== SEC24 homolog C, COPII coat complex component (Sec24c) in Mus musculus ==

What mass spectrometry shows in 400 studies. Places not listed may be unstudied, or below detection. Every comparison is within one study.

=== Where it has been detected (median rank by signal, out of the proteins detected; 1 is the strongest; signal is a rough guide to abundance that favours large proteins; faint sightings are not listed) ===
- spinal cord stem cell cultures | rank 430 of 4900 (1 study)
- lacrimal gland | rank 260 of 1500 (1 study)
- lung fibroblasts | rank 570 of 7100 (1 study)
- ML-1 cells | rank 570 of 7000 (1 study)
- cortical astrocytes | rank 570 of 6500 (1 study)
- dendritic cells | rank 180 of 560 (1 study)
- activated B cells | rank 760 of 7800 (2 studies, 600 to 920)
- pancreas | rank 640 of 5300 (2 studies, 220 to 1100)
- B16 cells | rank 660 of 5600 (1 study)
- lymph node T cells | rank 760 of 7000 (1 study)
- skin fibroblasts | rank 670 of 5400 (1 study)
- jejunum | rank 680 of 5500 (2 studies, 560 to 810)
- liver endothelial cells | rank 620 of 4100 (1 study)
- cancer-associated fibroblasts | rank 720 of 5500 (1 study)
- pancreatic islets | rank 740 of 5700 (4 studies, 260 to 1100)
- liver sinusoidal endothelial cells | rank 800 of 6500 (1 study)
- spinal cord neural stem cells | rank 730 of 5400 (1 study)
- B cells | rank 830 of 6800 (2 studies, 790 to 870)
- kidney glomerulus | rank 960 of 8800 (1 study)
- proximal colon | rank 820 of 5900 (1 study)
- somites | rank 940 of 7500 (1 study)
- distal colon | rank 850 of 6000 (1 study)
- cytotoxic T cells | rank 890 of 6600 (5 studies, 840 to 1000)
- N9 microglia | rank 890 of 6300 (1 study)
- Th2 cells | rank 960 of 7200 (2 studies, 890 to 1000)
- spleen T cells | rank 660 of 3300 (1 study)
- bEnd.3 cells | rank 860 of 5600 (1 study)
- podocytes | rank 850 of 5500 (2 studies, 710 to 990)
- anterior presomitic mesoderm | rank 1000 of 7500 (1 study)
- MH22a cells | rank 940 of 6300 (1 study)
- LLC cells | rank 870 of 5500 (1 study)
- C2C12 cells | rank 970 of 6100 (2 studies, 940 to 1000)
- neocortex | rank 910 of 5100 (1 study)
- posterior presomitic mesoderm | rank 1100 of 7400 (1 study)
- glomeruli | rank 1300 of 9700 (1 study)
- hepatocytes | rank 1100 of 7100 (2 studies, 1000 to 1200)
- spleen B cells | rank 1000 of 5900 (2 studies, 1000 to 1100)
- CD4+ T cells | rank 1100 of 7100 (7 studies, 890 to 1400)
- CD8+ T cells | rank 1100 of 6500 (9 studies, middle half 900 to 1200)
- preosteoclasts | rank 1000 of 5600 (1 study)
- blood progenitor cells | rank 1200 of 8300 (1 study)
- ileum | rank 870 of 3800 (2 studies, 750 to 990)
- embryo | rank 1100 of 5700 (1 study)
- TtT/GF cells | rank 630 of 2000 (1 study)
- MIN6 cells | rank 1100 of 5600 (2 studies, 750 to 1400)
- iKras PDAC cells | rank 1000 of 5100 (1 study)
- thalamus | rank 1300 of 8800 (1 study)
- cortical cultures (Mus musculus with Human alphaherpesvirus 1) | rank 940 of 4100 (1 study)
- head | rank 1100 of 5800 (1 study)
- NSC-34 cells | rank 1200 of 6300 (1 study)
- intestinal epithelial cells | rank 1300 of 7300 (1 study)
- CGR8 cells | rank 1200 of 6000 (1 study)
- AML cells | rank 1100 of 5600 (1 study)
- nucleus pulposus | rank 990 of 4300 (1 study)
- fibroblasts | rank 1200 of 6400 (2 studies)
- nucleus accumbens | rank 1100 of 5400 (1 study)
- reprogrammed hepatocytes | rank 970 of 3800 (1 study)
- cortical cultures | rank 1000 of 4200 (1 study)
- spermatogonia | rank 1100 of 4600 (1 study)
- embryonic fibroblasts | rank 1300 of 6400 (12 studies, middle half 1100 to 1400)
- naive CD8+ T cells | rank 1100 of 4700 (2 studies, 1000 to 1200)
- left atrium | rank 1200 of 5500 (1 study)
- liver | rank 1200 of 5200 (42 studies, middle half 1000 to 1500)
- hepatoma cells | rank 1600 of 8600 (1 study)
- glomerular endothelial cells | rank 1100 of 4000 (1 study)
- cultured hippocampal neurons | rank 1100 of 4400 (1 study)
- alveolar type 2 cells | rank 1000 of 3700 (1 study)
- hippocampal neurons | rank 1400 of 7300 (2 studies, 1000 to 1900)
- preCFU-E bone marrow progenitors | rank 1100 of 4400 (1 study)
- peritoneal mast cells | rank 1200 of 4700 (1 study)
- LM3 cells | rank 1300 of 5800 (1 study)
- IMG microglial cells | rank 1500 of 7700 (2 studies, 1500 to 1600)
- right atrium | rank 1300 of 5500 (1 study)
- T cells | rank 1200 of 5100 (2 studies, 1100 to 1400)
- intestine | rank 1400 of 6000 (4 studies, 630 to 3100)
- cardiomyocytes | rank 1300 of 5500 (1 study)
- thymus | rank 1600 of 8000 (1 study)
- thoracic aorta | rank 1600 of 7900 (1 study)
- small intestine epithelium | rank 1200 of 4900 (1 study)
- mesangial cells | rank 1100 of 3500 (1 study)
- forebrain | rank 1600 of 7600 (1 study)
- bone marrow | rank 1400 of 6200 (3 studies, 1400 to 2200)
- kidney tubules | rank 1400 of 6100 (2 studies)
- gonadal white adipocytes | rank 1600 of 7600 (1 study)
- preMegE bone marrow progenitors | rank 1200 of 4200 (1 study)
- spleen | rank 1500 of 7000 (6 studies, 440 to 2100)
- stomach | rank 1600 of 7700 (3 studies, 1300 to 1900)
- embryonic cerebral cortex | rank 1500 of 6200 (2 studies, 1000 to 1900)
- olfactory bulb | rank 1100 of 3600 (3 studies, 910 to 1700)
- peritoneal macrophages | rank 1600 of 6800 (1 study)
- Ba/F3 cells | rank 1300 of 4900 (3 studies, 1200 to 1700)
- glomerulus | rank 1400 of 5300 (2 studies, 1300 to 1400)
- bone marrow neutrophils | rank 1200 of 3800 (2 studies, 1100 to 1300)
- peritoneal exudate cells | rank 1300 of 4700 (1 study)
- kidney | rank 1500 of 5800 (12 studies, middle half 1000 to 1700)
- lineage-negative bone marrow cells | rank 1200 of 4000 (1 study)
- testis | rank 1400 of 5100 (6 studies, 480 to 2500)
- gastruloids | rank 1400 of 5000 (1 study)
- adipose tissue | rank 1600 of 6500 (1 study)
- pancreatic epithelial cells | rank 1400 of 5400 (1 study)
- cortico-hippocampal neurons | rank 1200 of 4000 (1 study)
- cultured microglia | rank 1700 of 7000 (1 study)
- medial prefrontal cortex | rank 970 of 2400 (1 study)
- embryonic stem cells | rank 1400 of 4900 (15 studies, middle half 1300 to 1900)
- retinal progenitor cells | rank 1400 of 4700 (1 study)
- osteoclasts | rank 1200 of 3400 (1 study)
- midbrain | rank 1500 of 5100 (1 study)
- kidney medullary cells | rank 1300 of 4200 (1 study)
- lung neutrophils | rank 1300 of 4000 (2 studies, 1100 to 1500)
- primary neurons | rank 2000 of 9200 (1 study)
- bone marrow monocytes | rank 1300 of 4100 (1 study)
- mast cells | rank 1700 of 6600 (1 study)
- naive CD4+ T cells | rank 1200 of 3100 (1 study)
- cerebral cortex | rank 1700 of 6300 (7 studies, 930 to 2800)
- brain endothelial cells | rank 1400 of 4300 (5 studies, 670 to 1500)
- prefrontal cortex | rank 1600 of 5600 (4 studies, 780 to 1800)
- retina | rank 1300 of 3400 (6 studies, 490 to 1500)
- induced regulatory T cells | rank 1300 of 3800 (1 study)
- colon | rank 1200 of 3300 (6 studies, 1000 to 2200)
- skin | rank 1600 of 5500 (2 studies, 1200 to 2000)
- Th17 cells | rank 1700 of 6000 (1 study)
- intestinal crypts | rank 1400 of 4100 (1 study)
- brain | rank 1700 of 5800 (27 studies, middle half 1200 to 2000)
- hippocampus | rank 1500 of 4700 (22 studies, middle half 1400 to 1700)
- dentate gyrus | rank 1500 of 4700 (1 study)
- lung | rank 1800 of 6300 (11 studies, middle half 1500 to 1800)
- cerebellum | rank 1800 of 6000 (5 studies, 1700 to 2300)
- right ventricle | rank 1700 of 5000 (2 studies, 1600 to 1700)
- pluripotent stem cells | rank 2000 of 7000 (1 study)
- AML12 cells | rank 1500 of 3900 (2 studies, 900 to 2000)
- cortex | rank 1700 of 5400 (2 studies, 1700 to 1800)
- blood basophils | rank 1400 of 3700 (1 study)
- dorsal root ganglion macrophages | rank 1000 of 1900 (1 study)
- bone marrow-derived macrophages | rank 1700 of 4800 (6 studies, 670 to 1900)
- mIMCD-3 cells | rank 1600 of 4700 (1 study)
- primary myoblasts | rank 1700 of 5000 (2 studies, 1300 to 2200)
- abscess interface (Mus musculus with Staphylococcus aureus) | rank 1200 of 2200 (1 study)
- large intestine | rank 2100 of 7300 (1 study)
- NCU10K cells | rank 1500 of 3600 (1 study)
- left ventricle | rank 1700 of 4900 (2 studies, 1700 to 1800)
- microglia | rank 1900 of 5800 (4 studies, 1000 to 1900)
- sperm | rank 1700 of 4600 (2 studies, 1400 to 2000)
- CT26 cells | rank 1200 of 2100 (1 study)
- forepaw | rank 1500 of 3500 (1 study)
- lens fiber cells | rank 1200 of 2300 (1 study)
- heart | rank 1700 of 4300 (18 studies, middle half 1300 to 2000)
- back skin | rank 1600 of 3600 (1 study)
- synovial fluid cells | rank 1500 of 3100 (1 study)
- KPK cells | rank 1600 of 3700 (1 study)
- brown adipose tissue | rank 1400 of 3000 (4 studies, 500 to 1800)
- tail tendon | rank 1300 of 2300 (1 study)
- immortalized bone marrow-derived macrophages | rank 1500 of 3200 (2 studies, 1300 to 1700)
- morula | rank 1500 of 3300 (1 study)
- striatum | rank 1900 of 5100 (5 studies, 1600 to 2700)
- blood myeloid cells | rank 2100 of 6000 (1 study)
- soleus muscle | rank 1900 of 5100 (2 studies, 1800 to 2000)
- cortical neurons | rank 2100 of 6000 (5 studies, 1400 to 2200)
- BV-2 cells | rank 1800 of 4300 (4 studies, 1300 to 2100)
- pre-B cells | rank 1500 of 3100 (1 study)
- cerebral microvessels | rank 1300 of 2300 (1 study)
- marginal zone B cells | rank 1900 of 4900 (1 study)
- splenic marginal zone B cells | rank 2000 of 4900 (1 study)
- neural progenitor cells | rank 2200 of 6300 (1 study)
- pancreatic cancer cells | rank 2400 of 7100 (1 study)
- KP-1 cells | rank 1700 of 3600 (1 study)
- splenic red pulp macrophages | rank 2300 of 6400 (1 study)
- gastrocnemius muscle | rank 1900 of 4700 (2 studies, 1900 to 2000)
- hippocampal slice culture | rank 1200 of 1800 (1 study)
- tendon | rank 1400 of 2300 (1 study)
- oocytes | rank 1300 of 2000 (3 studies, 770 to 1300)
- aorta | rank 2000 of 4600 (2 studies, 1800 to 2300)
- heart infarct border zone | rank 1600 of 2900 (1 study)
- circle of Willis | rank 1900 of 4000 (1 study)
- reticulocytes | rank 1500 of 2500 (1 study)
- Hoxb8 progenitor cells | rank 2100 of 4800 (1 study)
- muscle | rank 1800 of 3500 (1 study)
- triceps brachii muscle | rank 1400 of 2000 (1 study)
- kidney abscess (Mus musculus with Staphylococcus aureus) | rank 1400 of 2100 (1 study)
- gonadal adipose tissue | rank 2500 of 6400 (1 study)
- calvaria | rank 2100 of 4600 (1 study)
- lung tumor-derived cells | rank 1400 of 2000 (1 study)
- 3T3-L1 adipocytes | rank 1700 of 3000 (1 study)
- mixed forebrain culture | rank 1800 of 3300 (1 study)
- neural stem cells | rank 1900 of 3400 (1 study)
- oocytes and preimplantation embryos | rank 1600 of 2600 (1 study)
- small intestine | rank 2300 of 5200 (1 study)
- hematopoietic progenitor cells | rank 2600 of 6600 (1 study)
- subcutaneous white adipose tissue | rank 2500 of 6100 (1 study)
- Hoxb8-derived macrophages | rank 2100 of 4300 (1 study)
- hypothalamus | rank 2600 of 6200 (4 studies, 1800 to 3600)
- astrocytes | rank 2700 of 6200 (1 study)
- spinal cord | rank 1900 of 3300 (1 study)
- forearm bone | rank 2700 of 6400 (1 study)
- bone marrow inflammatory monocytes | rank 2800 of 6700 (1 study)
- cerebrospinal fluid | rank 1800 of 2800 (1 study)
- Pfa1 cells | rank 2200 of 4100 (1 study)
- RAW264.7 cells (Mus musculus with Streptococcus suis) | rank 1900 of 2800 (1 study)
- pelvis | rank 2700 of 6100 (1 study)
- tibialis anterior muscle | rank 1900 of 3000 (1 study)
- skeletal muscle | rank 2400 of 3800 (5 studies, 1600 to 3000)
- femur | rank 3100 of 6200 (1 study)
- Hepa 1-6 cells | rank 2600 of 4500 (1 study)
- Hoxb8-derived neutrophils | rank 2400 of 3900 (1 study)
- full-grown oocytes | rank 2800 of 4200 (1 study)
- mini-oocytes | rank 4000 of 6000 (1 study)

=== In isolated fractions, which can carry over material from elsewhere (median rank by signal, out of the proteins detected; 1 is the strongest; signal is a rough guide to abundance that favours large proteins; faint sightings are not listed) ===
- Engelbreth-Holm-Swarm sarcoma, extracellular matrix | rank 180 of 1600 (1 study)
- intestinal organoids, mitochondria | rank 450 of 2700 (1 study)
- primary myoblasts, cytoplasm | rank 580 of 3800 (1 study)
- C2C12 cells, cytoplasm | rank 870 of 6900 (1 study)
- liver, post-nuclear supernatant | rank 740 of 3800 (1 study)
- gonadal white adipocytes, culture medium | rank 1000 of 6900 (1 study)
- cortical cultures, culture medium (Mus musculus with Human alphaherpesvirus 1) | rank 640 of 2600 (1 study)
- E0771 LM2 cells, plasma membrane | rank 750 of 3300 (1 study)
- cortical cultures, culture medium | rank 670 of 2500 (1 study)
- embryonic fibroblasts, membranes | rank 870 of 3700 (1 study)
- brain and spinal cord, myelin | rank 970 of 4400 (1 study)
- embryonic stem cells, nuclear extract | rank 900 of 3800 (1 study)
- cancer-associated fibroblasts, culture medium | rank 860 of 3400 (1 study)
- pancreas, soluble fraction | rank 950 of 4000 (1 study)
- MH-S cells, extracellular vesicles | rank 1100 of 4300 (1 study)
- heart left ventricle, soluble fraction | rank 1000 of 3800 (1 study)
- gastrocnemius muscle, soluble fraction | rank 1100 of 4300 (1 study)
- stem cells, chromatin | rank 1200 of 4600 (1 study)
- mesothelial cells, membranes | rank 1300 of 6000 (1 study)
- lung, nuclear extract | rank 1500 of 7400 (1 study)
- bone marrow neutrophils, neutrophil extracellular traps | rank 1300 of 4600 (1 study)
- liver, nuclear extract | rank 1500 of 6500 (1 study)
- small intestinal epithelial cells, cytosol | rank 1400 of 4900 (1 study)
- cortical neuron soma, soma | rank 1500 of 5800 (1 study)
- cerebral cortex, cytosol | rank 1900 of 8200 (1 study)
- cerebral cortex, synaptosomes | rank 1900 of 8100 (1 study)
- small intestinal epithelial cells, membranes | rank 1700 of 6400 (1 study)
- hippocampus, cytosol | rank 1900 of 7800 (1 study)
- cerebral cortex, synaptoneurosomes | rank 2000 of 8600 (1 study)
- hippocampus, synaptosomes | rank 2000 of 8100 (1 study)
- kidney, nuclear extract | rank 2100 of 7200 (1 study)

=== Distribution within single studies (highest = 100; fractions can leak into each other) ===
- spleen 100, bone marrow 98, stomach 93, lung 78, down to skeletal muscle 24

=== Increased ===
- IgE, IL-4 and IL-33 vs untreated — cultured primary mouse mast cells — 1.5x (n=4)
- Maea conditional knockout (Vav1-Cre) vs wild type — sorted blood reticulocytes of mice — 1.3x (n=2)
- smooth muscle-specific LRP1 knockout vs wild type — superior mesenteric artery of 14-week-old mice — 1.6x (n=4)

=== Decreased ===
- activated vs naive — primary B cells from mouse lymph nodes — 1.5x (n=3)
- HFpEF model (high-fat diet plus angiotensin II, vehicle) vs sham control on chow — blood plasma of aged female C57BL/6J mice — 3.3x (n=6)
- CYLD-deficient vs wild-type, day 4 of reprogramming — mouse embryonic fibroblasts and early iPSC colonies during reprogramming with Yamanaka factors — 1.9x (n=3)
- NOD vs B6 strain background — mouse embryonic stem cell lines cultured in 2i medium without feeders — 1.3x (n=9)
- IMT vs vehicle, both on a chow diet — ultrapure mitochondria isolated from liver of adult male C57BL/6N mice on a chow diet — 2.2x (n=3)
- 4F mini-oocytes (day 21) vs in vivo fully grown oocytes — oocyte-like cells (mini-oocytes) induced in culture from mouse embryonic stem cells vs fully grown oocytes collected from ovaries of mice — 2x (n=3)

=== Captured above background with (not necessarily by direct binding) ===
- wild-type bait pull-down vs control pull-down — affinity pull-downs from cultured mouse cells — quantified only in wild-type bait (n=3)
- HNF1B pull-down vs IgG control — chromatin immunoprecipitates from formaldehyde-crosslinked kidney of C57BL/6N mice — 2x (n=4)

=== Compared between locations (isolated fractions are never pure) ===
- left atrium vs left ventricle — heart tissue of mice — 1.8x higher (n=3)
- liver vs brain — Mus musculus — 1.5x higher (n=2)
- lung vs liver, ZT7 — Mus musculus nuclear extract — 1.6x lower (n=3)
- podocytes vs endothelial cells — Mus musculus — 1.6x higher (n=5)